## his-41 – Probable histone H2B 3 in Caenorhabditis elegans

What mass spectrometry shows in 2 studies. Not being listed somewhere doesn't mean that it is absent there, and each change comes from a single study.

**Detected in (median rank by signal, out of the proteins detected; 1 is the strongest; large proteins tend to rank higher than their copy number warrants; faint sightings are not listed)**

* gonad [rank 36 of 2500 (1 study)]
* intestine [rank 390 of 2100 (1 study)]

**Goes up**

* ufd-3 mutant vs wild type [whole Caenorhabditis elegans worms]: 1.6× (n=3)

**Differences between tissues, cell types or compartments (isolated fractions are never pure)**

* gonad vs intestine, single-worm tissue [Caenorhabditis elegans]: 8.9× higher (n=6)
* gonad vs intestine, tissue pooled from five worms [Caenorhabditis elegans]: 3.1× higher (n=4)
* gonad vs intestine [Caenorhabditis elegans]: 4.8× higher (n=3)